EGM_12352 Aminoacyl tRNA synthase complex-interacting multifunctional protein 2, Macaca fascicularis

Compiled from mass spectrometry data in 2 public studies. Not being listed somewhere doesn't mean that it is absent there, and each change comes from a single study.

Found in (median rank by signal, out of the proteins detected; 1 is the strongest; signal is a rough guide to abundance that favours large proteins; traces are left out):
cerebral cortex; #1900 of 5300 (1 study)
spinal cord; #2000 of 5200 (1 study)
liver; #2800 of 4300 (1 study)